# TG 18:1_22:6_24:1

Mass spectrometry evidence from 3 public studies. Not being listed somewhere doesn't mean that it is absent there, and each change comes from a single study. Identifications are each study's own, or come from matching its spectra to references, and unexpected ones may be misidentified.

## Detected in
* skeletal muscle (Danio rerio) [1 study]
* liver (Mus musculus) [1 study]
* bone marrow-derived macrophages (Mus musculus) [1 study]

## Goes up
* bone marrow-derived macrophages from mice; LPS plus IFNγ vs untreated: 2.2x (n=4)
* liver of chow-fed mice; hepatocyte-specific Fitm2 knockout vs floxed control: 1.7x (n=5)